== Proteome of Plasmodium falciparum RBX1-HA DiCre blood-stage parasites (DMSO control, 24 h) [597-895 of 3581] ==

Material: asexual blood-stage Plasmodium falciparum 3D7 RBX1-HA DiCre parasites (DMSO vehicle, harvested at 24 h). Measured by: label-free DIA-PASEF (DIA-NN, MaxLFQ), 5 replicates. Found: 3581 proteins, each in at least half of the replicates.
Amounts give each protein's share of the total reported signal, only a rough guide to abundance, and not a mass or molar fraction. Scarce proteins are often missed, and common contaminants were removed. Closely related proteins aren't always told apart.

PF3D7_1230700 (Protein transport protein SEC13) [Q8I5B3]: 0.03%; PF3D7_0103900 (Parasite-infected erythrocyte surface protein) [Q8I2A1]: 0.03%; PF3D7_0612900 (Nucleolar GTP-binding protein 1) [C6KSX2]: 0.03%; PF3D7_0720400 (Apoptosis-inducing factor, putative) [Q8IBP8]: 0.03%; PF3D7_1347700 (ethanolamine-phosphate cytidylyltransferase) [Q8IDM2]: 0.03%; PF3D7_0801800 (Mannose-6-phosphate isomerase, putative) [Q8IAL6]: 0.03%; PF3D7_0626700 (ATPase) [C6KTA3]: 0.03%; PF3D7_1354600 (60S ribosomal protein L7-2, putative) [C0H5I4]: 0.03%; PF3D7_1211700 (DNA helicase) [Q8I5T4]: 0.03%; PF3D7_0618200 (Uncharacterized protein) [C6KT22]: 0.03%; PF3D7_0705700 (40S ribosomal protein S29, putative) [C0H4K8]: 0.03%; SPC25 (Signal peptidase complex subunit 2) [Q9NFA0]: 0.03%; PF3D7_0214100 (Protein transport protein SEC31) [O96221]: 0.03%; PF3D7_1331700 (glutamine--tRNA ligase) [Q8IE10]: 0.03%; PF3D7_1118300 (Insulinase, putative) [Q8III5]: 0.029%; PF3D7_1340900 (Phosphate transporter) [Q8IDS7]: 0.029%; PF3D7_0907400 (ATP-dependent protease ATPase subunit ClpY) [Q8I377]: 0.029%; PF3D7_1360200 (ER membrane protein complex subunit 3) [Q8IDA3]: 0.029%; PF3D7_0616800 (Malate:quinone oxidoreductase) [C6KT09]: 0.029%; PF3D7_0905900 (Coatomer subunit beta') [Q8I390]: 0.029%; PF3D7_0423700 (Early transcribed membrane protein 4) [Q8IFM9]: 0.029%; PF3D7_1450400 (Zinc finger protein, putative) [Q8IKX2]: 0.029%; PF3D7_1459000 (RNA helicase) [Q8IKP1]: 0.029%; PF3D7_0422100 (Transmembrane emp24 domain-containing protein, putative) [Q8IFP5]: 0.029%; PF3D7_1017900 (26S proteasome regulatory subunit p55, putative) [Q8IJM0]: 0.029%; PF3D7_1433500 (DNA topoisomerase 2) [Q8ILC8]: 0.029%; PF3D7_1011700 (UV excision repair protein RAD23) [Q8IJS8]: 0.029%; PF3D7_1367700 (Alanine--tRNA ligase) [Q8ID31]: 0.029%; PF3D7_1320800 (dihydrolipoyllysine-residue succinyltransferase) [Q8IEA6]: 0.029%; PF3D7_1224500 (Histone chaperone ASF1, putative) [Q8I5H2]: 0.029%.
PF3D7_1310500 (ER membrane protein complex subunit 7, putative) [Q8IEL0]: 0.029%; PF3D7_0601900 (Uncharacterized protein) [C6KSL9]: 0.029%; PF3D7_0417200 (Bifunctional dihydrofolate reductase-thymidylate synthase) [Q8I1R6]: 0.029%; PF3D7_1003800 (U5 small nuclear ribonucleoprotein component, putative) [Q8IJZ9]: 0.029%; PF3D7_1213700 (DNA-directed RNA polymerases I, II, and III subunit RPABC3) [Q8I5R8]: 0.029%; PF3D7_1237900 (Uncharacterized protein) [Q8I544]: 0.028%; PF3D7_1366800 (Phosphatidylserine synthase, putative) [C0H5K9]: 0.028%; PF3D7_1414800 (Sm protein B) [Q8ILU8]: 0.028%; PF3D7_1033700 (Bromodomain protein 1) [Q8IJ72]: 0.028%; PF3D7_0821800 (Protein transport protein Sec61 subunit beta) [C0H4W6]: 0.028%; PF3D7_0303700 (Dihydrolipoamide acetyltransferase component of pyruvate dehydrogenase complex) [O97227]: 0.028%; PF3D7_0312400 (Glycogen synthase kinase 3) [O77344]: 0.028%; PF3D7_1330400.1 (ER lumen protein retaining receptor 1, putative) [Q8IE22]: 0.028%; PF3D7_1006700 (Uncharacterized protein) [Q8IJX4]: 0.028%; PF3D7_0903400 (ATP-dependent RNA helicase DDX60, putative) [Q8I3B4]: 0.028%; PF3D7_1129400 (rRNA (Cytosine-C(5))-methyltransferase, putative) [Q8II69]: 0.028%; PF3D7_1244100 (N-alpha-acetyltransferase 15, NatA auxiliary subunit, putative) [Q8I4Y9]: 0.028%; PF3D7_0217900 (HotDog ACOT-type domain-containing protein) [O96259]: 0.028%; PF3D7_0318900 (DUF1682 domain-containing protein) [O77369]: 0.028%; PF3D7_1327800 (ribose-phosphate diphosphokinase) [Q8IE40]: 0.028%; PF3D7_1438000 (Eukaryotic translation initiation factor 2A) [Q8IL87]: 0.027%; PF3D7_1021600 (Deoxyribose-phosphate aldolase, putative) [Q8IJI7]: 0.027%; PF3D7_0303300 (DNA-directed RNA polymerases I, II, and III subunit RPABC2, putative) [O77315]: 0.027%; PF3D7_1355100 (DNA replication licensing factor MCM6) [Q8IDF0]: 0.027%; PF3D7_1408500 (Uncharacterized protein) [Q8IM11]: 0.027%; MSP9 (Merozoite surface protein 9) [Q8I5D2]: 0.027%; PF3D7_1338100 (26S proteasome regulatory subunit RPN3, putative) [A0A5K1K9F3]: 0.027%; Adss (Adenylosuccinate synthetase) [Q8IDF6]: 0.027%; PF3D7_1423000 (Nucleolar GTP-binding protein 2) [Q8ILM2]: 0.027%; PF3D7_1137400 (UVB-resistance protein UVR8 homologue) [Q8IHZ1]: 0.027%.
PF3D7_1437200 (Ribonucleoside-diphosphate reductase) [Q8IL94]: 0.027%; PF3D7_0910100 (Exportin-7, putative) [C0H530]: 0.027%; PF3D7_1230400 (ATP-dependent protease subunit ClpQ) [Q8I5B6]: 0.027%; PF3D7_0520400 (Single-stranded DNA-binding protein, putative) [Q8I3Q6]: 0.026%; PF3D7_0306200 (Activator of Hsp90 ATPase) [O97244]: 0.026%; PF3D7_1367600 (Ribosome biogenesis protein MRT4, putative) [Q8ID32]: 0.026%; PCNA2 (Proliferating cell nuclear antigen 2) [Q7KQJ9]: 0.026%; PF3D7_1429800 (Coatomer subunit beta, putative) [Q8ILG6]: 0.026%; PF3D7_0903100 (Protein RER1) [Q8I3B7]: 0.026%; PF3D7_0513800 (Ras-related protein Rab-1A) [Q8I3W9]: 0.026%; PF3D7_0422700 (RNA helicase) [Q8IFN9]: 0.026%; PF3D7_1416900 (Prefoldin subunit 2, putative) [Q8ILS7]: 0.026%; PF3D7_1335100 (Merozoite surface protein 7) [Q8IDX8]: 0.026%; PF3D7_1446600 (Centrin-2) [Q8IL07]: 0.026%; PF3D7_1368600 (Mitochondrial import inner membrane translocase subunit) [Q8ID24]: 0.026%; PF3D7_1235700 (ATP synthase subunit beta) [Q8I0V2]: 0.025%; PF3D7_0610900 (Transcription elongation factor SPT5, putative) [C6KSV4]: 0.025%; PF3D7_1023900 (Chromodomain-helicase-DNA-binding protein 1 homolog, putative) [Q8IJG6]: 0.025%; PF3D7_0316700 (Protein YOP1, putative) [O77388]: 0.025%; PF3D7_1302000 (EMP1-trafficking protein) [Q8IEI6]: 0.025%; PF3D7_1427500 (DNA mismatch repair protein MSH2, putative) [Q8ILI9]: 0.025%; PF3D7_1030500 (26S proteasome regulatory subunit RPN9, putative) [Q8IJA0]: 0.025%; PF3D7_1024800 (Exported protein 3) [Q8IJF6]: 0.025%; PF3D7_0109800 (phenylalanine--tRNA ligase) [Q8I246]: 0.025%; MAL7P1.110 (Inosine triphosphate pyrophosphatase) [Q8IBP3]: 0.025%; PF3D7_1237200 (Uncharacterized protein) [Q8I551]: 0.025%; PF3D7_0819500 (DUF155 domain-containing protein) [C0H4W0]: 0.025%; PF3D7_1239600 (hydroxyethylthiazole kinase) [Q8I527]: 0.025%; PF3D7_0706400 (Ribosomal protein L37) [C0H4L5]: 0.025%; PF3D7_1113300 (UDP-galactose transporter, putative) [Q8IIM9]: 0.024%.
PF3D7_1367000 (Suppressor of kinetochore protein 1, putative) [Q8ID38]: 0.024%; PF3D7_0505500 (DNA mismatch repair protein) [Q8I447]: 0.024%; UCHL3 (Ubiquitin carboxyl-terminal hydrolase UCHL3) [Q8IKM8]: 0.024%; PF3D7_1248700 (Uncharacterized protein) [Q8I4U7]: 0.024%; PF3D7_1340600 (RNA lariat debranching enzyme, putative) [A0A5K1K8J0]: 0.024%; PF3D7_0215700 (DNA-directed RNA polymerase subunit beta) [O96236]: 0.024%; PF3D7_0526900 (Transmembrane emp24 domain-containing protein, putative) [A0A5K1K8K6]: 0.024%; PF3D7_1468900 (Zinc finger protein, putative) [Q8IKE8]: 0.024%; PF3D7_1402300 (26S proteasome regulatory subunit RPN6) [Q8IM66]: 0.024%; PF3D7_0609000 (Nucleoporin NUP637, putative) [C6KST7]: 0.024%; PF3D7_0310400 (N-acetylgalactosaminide beta-1,3-galactosyltransferase) [O77361]: 0.024%; PF3D7_0823300 (histone acetyltransferase) [Q8IB67]: 0.024%; PF3D7_1324700 (SNARE protein, putative) [C0H5D3]: 0.024%; PF3D7_1320900 (RNA-binding protein, putative) [C0H5C7]: 0.024%; PF3D7_0608310 (Sorting assembly machinery 50 kDa subunit, putative) [A0A143ZW95]: 0.024%; PF3D7_0308600 (Pre-mRNA-processing factor 19) [O77325]: 0.024%; PFD6 (Probable prefoldin subunit 6) [Q8I3Y6]: 0.024%; PF3D7_1369500 (Uncharacterized protein) [A0A5K1K8X7]: 0.024%; PF3D7_1027700.2 (Centrin-3) [A0A143ZXT2]: 0.023%; PF3D7_0606900 (Glutaredoxin-like protein) [C6KSR7]: 0.023%; PF3D7_0722200 (Rhoptry-associated leucine zipper-like protein 1) [Q8IBN1]: 0.023%; PF3D7_0711500 (Regulator of chromosome condensation, putative) [C0H4M6]: 0.023%; PF3D7_1127100 (Deoxyuridine 5'-triphosphate nucleotidohydrolase) [Q8II92]: 0.023%; PF3D7_0812500 (peptidylprolyl isomerase) [Q8IAW1]: 0.023%; PF3D7_0303000 (Vesicle-fusing ATPase) [O77313]: 0.023%; PF3D7_0202400 (Translation-enhancing factor) [O96127]: 0.023%; PF3D7_0218500 (Small nuclear ribonucleoprotein Sm D2) [O96265]: 0.023%; PF3D7_1366600 (Signal recognition particle receptor subunit alpha, putative) [Q8ID42]: 0.023%; TRXR (Thioredoxin reductase) [P61076]: 0.023%; PF3D7_0505900 (Mediator of RNA polymerase II transcription subunit 11, putative) [C0H4C7]: 0.023%.
PF3D7_1126500 (WD repeat-containing protein, putative) [Q8II99]: 0.023%; PF3D7_0523400 (DnaJ protein, putative) [Q8I3N0]: 0.023%; PF3D7_0109400 (Tubulin-specific chaperone A) [Q8I250]: 0.023%; PF3D7_0507700 (Nuclear protein localization protein 4, putative) [Q8I426]: 0.022%; PF3D7_1145100 (Coatomer subunit gamma) [Q8IHR6]: 0.022%; PF3D7_1143400 (Eukaryotic translation initiation factor 4C) [Q8IHT2]: 0.022%; PF3D7_1445100 (histidine--tRNA ligase) [Q8IL22]: 0.022%; PF3D7_0415500 (Nuclear cap-binding protein subunit 2) [Q8I1T2]: 0.022%; PFE0570w (MATH and LRR domain-containing protein PFE0570w) [Q8I3Z1]: 0.022%; PF3D7_1466700 (60S ribosome subunit biogenesis protein NIP7 homolog) [Q8IKH0]: 0.022%; PF3D7_1227100 (RNA helicase) [Q8I5E7]: 0.022%; PF3D7_1368100 (26S proteasome regulatory subunit RPN11, putative) [Q8ID28]: 0.022%; PF3D7_0104500 (Uncharacterized protein) [Q8I294]: 0.022%; PF13_0023 (Probable DNA-directed RNA polymerase II subunit RPB11) [Q8IER7]: 0.022%; PF3D7_1124800 (Ribosome biogenesis regulatory protein) [Q8IIB5]: 0.022%; PF3D7_0907600 (Translation initiation factor SUI1, putative) [Q8I375]: 0.022%; PF3D7_0317200 (non-specific serine/threonine protein kinase) [O77385]: 0.022%; PF3D7_1342400 (Casein kinase II subunit beta) [Q8IDR5]: 0.022%; PF3D7_0822300 (Small nuclear ribonucleoprotein G) [Q8IB57]: 0.022%; PF3D7_1037100 (pyruvate kinase) [Q8IJ37]: 0.022%; PF3D7_0904900 (Copper-transporting ATPase) [Q8I3A0]: 0.022%; PF3D7_0528100 (AP complex subunit beta) [Q8I3I6]: 0.022%; PF3D7_0527200 (Ubiquitin carboxyl-terminal hydrolase) [Q8I3J3]: 0.022%; PF3D7_1212900 (Bromodomain protein 2, putative) [Q8I5S4]: 0.022%; PF3D7_1309500 (H/ACA ribonucleoprotein complex subunit) [Q8I700]: 0.022%; PF3D7_1125400 (Mitochondrial import inner membrane translocase subunit TIM44, putative) [Q8IIA9]: 0.022%; PF3D7_0614300 (Major facilitator superfamily-related transporter, putative) [C6KSY4]: 0.022%; PF3D7_1414400 (Serine/threonine-protein phosphatase) [Q8ILV1]: 0.021%; PF3D7_0106800 (Ras-related protein Rab-5C) [Q8I274]: 0.021%; PF3D7_0723800 (NE-rich protein) [Q8IBL5]: 0.021%.
PF3D7_0113000 (Glutamic acid-rich protein GARP) [Q9U0N1]: 0.021%; PF3D7_0318200 (DNA-directed RNA polymerase subunit) [O77375]: 0.021%; CDPK1 (Calcium-dependent protein kinase 1) [P62344]: 0.021%; PF3D7_0310500 (ATP-dependent RNA helicase DHX57, putative) [O77360]: 0.021%; PF3D7_1104000 (Phenylalanine--tRNA ligase beta subunit) [Q8IIW2]: 0.021%; PF3D7_1450100 (Signal recognition particle 54 kDa protein) [Q8IKX4]: 0.021%; PF3D7_1435400 (ER membrane protein complex subunit 4) [Q8ILB0]: 0.021%; PF3D7_1320000 (Golgi protein 1) [A0A5K1K8Q9]: 0.021%; PF3D7_1033100 (S-adenosylmethionine decarboxylase/ornithine decarboxylase) [Q8IJ77]: 0.021%; PF3D7_0629400 (Polyadenylate-binding protein 3, putative) [C6KTC9]: 0.021%; PF3D7_0628300.1 (Choline/ethanolaminephosphotransferase, putative) [C6KTB9]: 0.021%; SEC11 (Signal peptidase complex catalytic subunit SEC11) [Q8IE14]: 0.021%; PF3D7_1218600 (arginine--tRNA ligase) [Q8I5M2]: 0.021%; PF3D7_0515700 (Glideosome-associated protein 40, putative) [Q8I3V1]: 0.021%; PF3D7_1369700 (U2 small nuclear ribonucleoprotein A', putative) [C0H5L8]: 0.021%; PF3D7_0904000 (GTPase-activating protein, putative) [Q8I3A9]: 0.021%; PF3D7_1325000 (U6 snRNA-associated Sm-like protein LSm6, putative) [Q8IE68]: 0.021%; Q8IJK2: 0.021%; PF3D7_1401800 (Choline kinase) [Q8IM71]: 0.021%; PF3D7_1426200 (type I protein arginine methyltransferase) [Q8ILK1]: 0.021%; PF3D7_1334200 (Chaperone binding protein, putative) [A0A5K1K963]: 0.02%; PF3D7_0931400 (PUB domain-containing protein, putative) [C0H579]: 0.02%; PF3D7_0621300 (mRNA-binding protein PUF3) [C6KT51]: 0.02%; PF3D7_1415300 (RNA-binding protein Nova-1, putative) [Q8ILU3]: 0.02%; PF3D7_1405800 (Ribosome biogenesis protein BOP1 homolog) [Q8IM36]: 0.02%; PF3D7_1244800 (Translation machinery-associated protein 46, putative) [Q8I4Y3]: 0.02%; PF3D7_0419800 (60S ribosomal protein L7ae/L30e, putative) [Q8I1P0]: 0.02%; PF3D7_1418000 (Ubiquitin fusion degradation protein 1, putative) [Q8ILR6]: 0.02%; PF3D7_1119600 (ATP-dependent zinc metalloprotease FTSH, putative) [Q8IIH1]: 0.02%; GST (Glutathione S-transferase) [Q8ILQ7]: 0.02%.
PF3D7_0308500 (Activator of Hsp90 ATPase, putative) [O97256]: 0.02%; PF3D7_1330600 (Elongation factor Tu) [Q8IE20]: 0.02%; PDX2 (Pyridoxal 5'-phosphate synthase subunit PDX2) [Q8IIK4]: 0.02%; PF3D7_0817700 (Rhoptry neck protein 5) [C0H4V4]: 0.02%; PF3D7_0406400 (hydroxyacylglutathione hydrolase) [C0H490]: 0.02%; PF3D7_1107800 (AP2 domain transcription factor, putative) [Q8IIS4]: 0.02%; PF3D7_0413900 (Ubiquitin carboxyl-terminal hydrolase) [Q8I1U8]: 0.02%; PF3D7_1362300 (Calcium load-activated calcium channel) [Q8ID84]: 0.02%; PF3D7_1231500 (Mitosis protein dim1, putative) [Q8I5A5]: 0.02%; PF3D7_0208500 (Acyl carrier protein) [Q7KWJ1]: 0.02%; PF3D7_0611400 (SWIB/MDM2 domain-containing protein) [C6KSV9]: 0.02%; GluPho (Bifunctional glucose-6-phosphate 1-dehydrogenase/6-phosphogluconolactonase) [Q8IKU0]: 0.02%; PF3D7_0208200 (KRR1 small subunit processome component) [O96169]: 0.02%; PF3D7_1119800 (Alternative splicing factor ASF-1, putative) [Q8IIG9]: 0.02%; Q8I298: 0.02%; PF3D7_0306400 (Glycerol-3-phosphate dehydrogenase) [O97245]: 0.02%; PF3D7_1136400 (Signal recognition particle subunit SRP72, putative) [Q8II00]: 0.02%; PF3D7_0204500 (Aspartate aminotransferase) [O96142]: 0.019%; PF3D7_1404100 (Cytochrome c, putative) [Q8IM53]: 0.019%; PF3D7_0402400 (Uncharacterized protein) [Q8I202]: 0.019%; PF3D7_0218000 (Replication factor C subunit 2, putative) [O96260]: 0.019%; PF3D7_0821600 (Polyribonucleotide 5'-hydroxyl-kinase Clp1, putative) [Q8IB50]: 0.019%; PF3D7_0918900 (glutamate--cysteine ligase) [Q8I2W4]: 0.019%; PF3D7_1012500 (Phosphoglucomutase, putative) [Q8IJS0]: 0.019%; PF3D7_0919700 (Pyridoxal phosphate homeostasis protein) [Q8I2V6]: 0.019%; PF3D7_0913400 (Translation elongation factor P/YeiP central domain-containing protein) [Q8I318]: 0.019%; PF3D7_1140200 (Histone chaperone domain-containing protein) [Q8IHW3]: 0.019%; PF3D7_1212400 (peptidylprolyl isomerase) [Q8I5S8]: 0.019%; PF3D7_1305900 (Uncharacterized protein) [Q8IEQ6]: 0.019%; PF3D7_0718500 (Prefoldin subunit 3) [Q8IBR6]: 0.019%.
PF3D7_1331600 (very-long-chain (3R)-3-hydroxyacyl-CoA dehydratase) [C0H5F1]: 0.019%; PF3D7_0934800 (cAMP-dependent protein kinase catalytic subunit) [Q7K6A0]: 0.019%; PF3D7_1111500 (acylphosphatase) [C6S3F0]: 0.019%; PF3D7_1365500 (Aminomethyltransferase, mitochondrial, putative) [Q8I6T0]: 0.019%; PES (Pescadillo homolog) [Q8IIS5]: 0.019%; PF3D7_0204200 (Uncharacterized protein) [Q8I665]: 0.019%; PF3D7_0606800 (VFT protein) [C6KSR6]: 0.019%; PF3D7_1361800 (Glideosome-associated connector) [A0A5K1K8J3]: 0.019%; PF3D7_0807200 (Uncharacterized protein) [C0H4S6]: 0.019%; PF3D7_1336900 (tryptophan--tRNA ligase) [Q8IDW3]: 0.019%; PF3D7_1241700 (Replication factor C subunit 4, putative) [Q8I512]: 0.019%; PF3D7_1421900 (Copper transport protein) [Q8ILN2]: 0.019%; PF3D7_1312600 (2-oxoisovalerate dehydrogenase subunit alpha) [Q8IEJ6]: 0.019%; PF3D7_0403700 (Pre-mRNA-splicing factor CLF1, putative) [Q8I1Z2]: 0.019%; PF3D7_1025000 (EF-hand calcium-binding domain-containing protein, putative) [Q8IJF4]: 0.019%; PF3D7_0619500 (Acyl-CoA synthetase) [C6KT35]: 0.018%; PF3D7_1405900 (RNA-binding protein, putative) [A0A144A153]: 0.018%; PF3D7_0515000 (Pre-mRNA-splicing factor CWC2, putative) [Q8I3V8]: 0.018%; PF3D7_0520700 (CDC73 domain-containing protein, putative) [Q8I3Q4]: 0.018%; PF3D7_1354300 (Putative rRNA methyltransferase) [Q8IDF8]: 0.018%; PF3D7_1223400 (Phospholipid-transporting ATPase, putative) [Q8I5I3]: 0.018%; PF3D7_0707900 (Ribosome biogenesis protein NSA2 homolog) [Q8IC10]: 0.018%; PF3D7_1368900 (Arabinogalactan protein) [A0A5K1K9A4]: 0.018%; PF3D7_0304200 (EH domain-containing protein) [Q9NLB8]: 0.018%; PF3D7_0111800 (Eukaryotic translation initiation factor 4E, putative) [B9ZSJ0]: 0.018%; PF3D7_1447700 (Phospholipid/glycerol acyltransferase domain-containing protein) [Q8IKZ8]: 0.018%; PF3D7_0906600 (Zinc finger protein, putative) [Q8I383]: 0.018%; PF3D7_0829200 (Prohibitin) [Q8IBC3]: 0.018%; PFD0725c (ATPase ASNA1 homolog) [Q8I1T8]: 0.018%; PF3D7_1350200 (Small nuclear ribonucleoprotein E) [Q8IDJ7]: 0.018%.
PF3D7_0520300 (U6 snRNA-associated Sm-like protein LSm2) [Q8I3Q7]: 0.018%; PF3D7_1355500 (Serine/threonine-protein phosphatase T) [Q8IDE7]: 0.018%; PF3D7_0606200 (Ubiquitin-conjugating enzyme E2 PEX4, putative) [C6KSR0]: 0.018%; PF3D7_0707300 (Rhoptry-associated membrane antigen) [C0H4M0]: 0.018%; PF3D7_0830400 (CRA domain-containing protein, putative) [Q8IBD0]: 0.018%; PF3D7_0932800 (Importin alpha re-exporter, putative) [Q8I2I8]: 0.018%; PF3D7_0926700 (Glutamine-dependent NAD(+) synthetase, putative) [Q8I2P2]: 0.018%; PF3D7_1115800 (Uncharacterized protein) [Q8IIK7]: 0.018%; PF3D7_1235300 (CCR4-NOT transcription complex subunit 4, putative) [Q8I569]: 0.018%; PF3D7_1130700 (Structural maintenance of chromosomes protein 1, putative) [Q8II57]: 0.018%; PMV (Plasmepsin V) [Q8I6Z5]: 0.018%; PF3D7_1319300 (tRNA (guanine(26)-N(2))-dimethyltransferase) [Q8IEC3]: 0.018%; PF3D7_0520600 (Bis(5'-nucleosyl)-tetraphosphatase [asymmetrical]) [C0H4F3]: 0.018%; PF3D7_1311400 (AP-1 complex subunit mu-1) [Q8IEK4]: 0.018%; PF3D7_1241800 (ATP-dependent RNA helicase) [Q8I511]: 0.018%; PF3D7_1306600 (V-type proton ATPase subunit H) [Q8IEP9]: 0.017%; PF3D7_1226700 (U3 small nucleolar RNA-interacting protein 2, putative) [Q8I5F1]: 0.017%; PF3D7_1321700 (Splicing factor 1) [Q8IE99]: 0.017%; PF3D7_0310300 (Phosphoglycerate mutase, putative) [C0H469]: 0.017%; PF3D7_1134800 (Coatomer subunit delta) [Q8II16]: 0.017%; PFD0685c (Structural maintenance of chromosomes protein 3 homolog) [Q8I1U7]: 0.017%; Q8II87: 0.017%; PF3D7_0726900 (Mitochondrial import inner membrane translocase subunit TIM50) [Q8IBI8]: 0.017%; pfsec23 (Protein transport protein SEC23) [Q8IB60]: 0.017%; PF3D7_1329100 (Myosin F, putative) [Q8IE50]: 0.017%; PF3D7_0935000 (U2 small nuclear ribonucleoprotein B'', putative) [Q8I2G9]: 0.017%; PF3D7_0314000 (HSP20-like chaperone, putative) [C0H473]: 0.017%; PF3D7_0808400 (Coatomer subunit epsilon, putative) [C0H4T1]: 0.017%; PF3D7_0508300 (Triose phosphate transporter) [Q8I420]: 0.017%; PF3D7_1410200 (CTP synthase) [Q8ILZ3]: 0.017%.
PF3D7_1417200 (NOT family protein, putative) [Q8ILS4]: 0.017%; PF3D7_1027100 (U3 small nucleolar ribonucleoprotein protein MPP10, putative) [Q8IJD2]: 0.017%; PF3D7_0317800 (26S proteasome non-ATPase regulatory subunit 9, putative) [O77379]: 0.017%; PF3D7_0626000 (Uncharacterized protein) [C6KT96]: 0.017%; PF3D7_1132300 (CST complex subunit STN1) [Q8II42]: 0.017%; PF3D7_0623100 (Nuclear polyadenylated RNA-binding protein NAB2, putative) [C6KT67]: 0.017%; PF3D7_1352400 (Uncharacterized protein) [A0A5K1K907]: 0.017%; PF3D7_1464900 (ATP-dependent zinc metalloprotease FTSH, putative) [Q8IKI9]: 0.017%; FP1 (Falcipain-1) [P25805]: 0.017%; PF3D7_1020700 (RNA cytidine acetyltransferase) [Q8IJJ5]: 0.017%; TEX1 (Trophozoite exported protein 1) [Q6LFN2]: 0.017%; PF3D7_0707700 (E3 ubiquitin-protein ligase CHIP) [Q8IC12]: 0.017%; PF3D7_1463200 (Replication factor C subunit 3, putative) [Q8IKK4]: 0.017%; PF3D7_1313900 (Ankyrin-repeat protein, putative) [C0H5B4]: 0.017%; PF3D7_0927900 (Phosphatidylserine decarboxylase proenzyme) [Q8I2N0]: 0.016%; PF3D7_1102500 (Plasmodium RESA N-terminal domain-containing protein) [Q8IIX5]: 0.016%; PF3D7_0602200 (MYND-type zinc finger protein, putative) [C6KSM2]: 0.016%; PF3D7_0913000 (DUF2423 domain-containing protein) [Q8I322]: 0.016%; PF3D7_1340300 (Nucleolar complex protein 2, putative) [Q8IDT3]: 0.016%; PF3D7_0212400 (Uncharacterized protein) [O96204]: 0.016%; SERA6 (Serine-repeat antigen protein 6) [Q9TY96]: 0.016%; PF3D7_0524700 (Mitochondrial import receptor subunit TOM22, putative) [Q8I3L8]: 0.016%; PF3D7_0525800 (Inner membrane complex protein 1g, putative) [Q8I3K7]: 0.016%; PF3D7_1341900 (V-type proton ATPase subunit D, putative) [Q8IDS0]: 0.016%; PF3D7_0305700 (Ubiquitin-conjugating enzyme E2, putative) [O97241]: 0.016%; PF3D7_1135900 (3-oxo-5-alpha-steroid 4-dehydrogenase, putative) [Q8II05]: 0.016%; PF3D7_0909400 (Exoribonuclease, putative) [Q8I358]: 0.016%; PF3D7_0519000 (Histone RNA hairpin-binding protein, putative) [Q8I3R9]: 0.016%; PF3D7_1001900 (Pv-fam-h protein) [Q8IK17]: 0.016%.